**MAST1 – Microtubule-associated serine/threonine-protein kinase 1 in Homo sapiens**

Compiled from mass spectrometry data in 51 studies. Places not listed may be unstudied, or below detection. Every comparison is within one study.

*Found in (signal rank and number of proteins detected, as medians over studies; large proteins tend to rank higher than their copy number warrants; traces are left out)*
• prefrontal cortex; no. 1100 of 8500 (1 study)
• iPSC-derived cortical neurons; no. 1200 of 4600 (1 study)
• D283 Med cells; no. 2100 of 9600 (1 study)
• cortical organoids; no. 1900 of 6100 (1 study)
• skeletal muscle; no. 1800 of 5100 (1 study)
• iPSC-derived neurons; no. 2200 of 6900 (3 studies, 1800 to 4100)
• induced neurons; no. 2300 of 7600 (3 studies, 1700 to 5100)
• perirhinal cortex; no. 2000 of 4900 (1 study)
• heart left ventricle; no. 1500 of 2500 (1 study)
• motor cortex; no. 1600 of 3000 (1 study)
• hippocampal graft (Homo sapiens with Mus musculus); no. 3000 of 7600 (1 study)
• white matter; no. 2800 of 6900 (1 study)
• brain; no. 2800 of 6300 (1 study)
• pluripotent stem cell-derived neurons; no. 2400 of 4100 (1 study)
• iPSC-derived neural cells; no. 3600 of 8300 (1 study)
• cerebellum; no. 2500 of 3900 (1 study)
• medulloblastoma; no. 3600 of 8200 (1 study)
• 2-cell embryo; no. 3200 of 6100 (1 study)
• medulloblastoma tumor; no. 3700 of 8300 (1 study)
• temporal cortex; no. 2900 of 4800 (2 studies, 2800 to 2900)
• hippocampus; no. 3000 of 4800 (3 studies, 2500 to 3000)
• iPSC-derived dopaminergic neurons; no. 4000 of 8800 (1 study)
• entorhinal cortex; no. 3100 of 4800 (1 study)
• SEM cells; no. 4100 of 8100 (1 study)
• CA1 region of hippocampus; no. 3300 of 5300 (1 study)
• cerebral organoids; no. 4100 of 7800 (1 study)
• KCNR cells; no. 4400 of 8700 (1 study)
• substantia nigra; no. 3400 of 5000 (2 studies, 3100 to 3600)
• blastocyst; no. 3600 of 5800 (1 study)
• MAST109 cells; no. 4500 of 8700 (1 study)
• cerebral cortex; no. 3700 of 5600 (1 study)
• colorectal cancer organoids; no. 4100 of 6400 (1 study)
• NB1 cells; no. 4400 of 6700 (1 study)
• Mast97 cells; no. 5600 of 8700 (1 study)
• SH-SY5Y cells; no. 5700 of 9000 (4 studies, 3400 to 6400)
• Merkel cell carcinoma xenograft tumor (Homo sapiens with Mus musculus); no. 6600 of 11000 (1 study)

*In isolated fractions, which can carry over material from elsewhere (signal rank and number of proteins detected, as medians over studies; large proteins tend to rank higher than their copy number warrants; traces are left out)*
• angular gyrus, sarkosyl-insoluble fraction; no. 720 of 7500 (1 study)
• T47D cells, mitochondria; no. 490 of 2100 (1 study)
• MDA-MB-231 cells, mitochondria; no. 500 of 2100 (1 study)

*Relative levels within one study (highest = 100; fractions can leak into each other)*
• NALM-16 cells 100, CCRF-HSB-2 cells 78, BE-13 cells 73, MOLT-14 cells 72, down to CCRF-SB cells 14

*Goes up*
• human neural stem cells differentiated in culture for 14 days vs human neural stem cells in culture | 14 days of differentiation (PBS) vs undifferentiated | 3.1x (n=3)
• patient-derived GNS166 glioma stem cells cultured as adherent neural stem cell cultures | 5 µM FRB56 vs untreated | quantified only in FRB56 (n=4)
• human hiPSC-derived Ngn2-induced neurons vs human hiPSCs | Ngn2-induced neurons (18 days) vs hiPSCs | 11x (n=2)
• H9 human embryonic stem cells differentiating into induced neurons by NGN2 induction | day 6 vs day 0 of neuronal differentiation | 2.5x (n=2)
• H9 human embryonic stem cells differentiating into induced neurons by NGN2 induction | day 8 vs day 0 of neuronal differentiation | 3.9x (n=2)
• H9 human embryonic stem cells differentiating into induced neurons by NGN2 induction | day 10 vs day 0 of neuronal differentiation | 5.4x (n=2)
• H9 human embryonic stem cells differentiating into induced neurons by NGN2 induction | day 12 vs day 0 of neuronal differentiation | 7.6x (n=2)
• human iPSC-derived cells carrying doxycycline-inducible NGN2, cultured feeder-free | day 7 of neuronal induction vs undifferentiated iPSCs | quantified only in Day 7 neurons (n=3)
• human iPSC-derived cells carrying doxycycline-inducible NGN2, cultured feeder-free | day 14 of neuronal induction vs undifferentiated iPSCs | quantified only in Day 14 neurons (n=3)
• human KOLF2.1J iPSCs differentiated into neurons in culture | day 3 of neuronal differentiation vs undifferentiated iPSCs | 2.4x (n=5)
• human KOLF2.1J iPSCs differentiated into neurons in culture | day 7 of neuronal differentiation vs undifferentiated iPSCs | 15x (n=5)
• human KOLF2.1J iPSCs differentiated into neurons in culture | day 10 of neuronal differentiation vs undifferentiated iPSCs | 17x (n=5)
• human KOLF2.1J iPSCs differentiated into neurons in culture | day 14 of neuronal differentiation vs undifferentiated iPSCs | 17x (n=5); this study has 2 more such comparisons
• human NGN3-inducible iPSC-derived neurons (NGN3m line) differentiated in culture | day 5 vs day 3 of doxycycline-induced NGN3 differentiation | quantified only in Day 5 (n=3)
• human LUHMES cells differentiated towards neurons in culture | day 15 of differentiation vs day 0, wild type | quantified only in WT day 15 (n=3)
• human SH-SY5Y neuroblastoma cells | differentiation for 10 days vs undifferentiated, wild type | quantified only in WT differentiated 10 (n=3)

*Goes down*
• H9 human embryonic stem cells differentiating into induced neurons by NGN2 induction | day 1 vs day 0 of neuronal differentiation | 2.4x (n=2)
• H9 human embryonic stem cells differentiating into induced neurons by NGN2 induction | day 2 vs day 0 of neuronal differentiation | 1.5x (n=2)
• day-12 induced neurons derived from human H9 embryonic stem cells | ATG12 knockout vs wild type | 1.4x (n=3)

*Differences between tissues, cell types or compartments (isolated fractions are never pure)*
• Homo sapiens iPSC-derived cortical neurons | neurites vs somata, wild-type ZNF804A | 1.9x higher (n=5)

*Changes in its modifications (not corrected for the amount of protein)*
• S1252 and/or S1258 phosphorylation (Q9Y2H9): human SH-SY5Y neuroblastoma cells, serum-starved for 4 h | insulin (10 nM, 15 min) vs unstimulated | 1.5x lower (n=5)
• S36 phosphorylation (Q9Y2H9): human SH-SY5Y neuroblastoma cells, serum-starved for 4 h | 1Ins analog (10 nM, 15 min) vs unstimulated | 2x higher (n=6)
• S789 phosphorylation (Q9Y2H9): human MIA PaCa-2 cells | 10% serum (10 min) vs untreated | 5.7x lower (n=4)
• S799 phosphorylation (Q9Y2H9): human hepatocellular carcinoma cells, phosphopeptide-enriched | glucagon vs vehicle | 3.3x higher (n=4)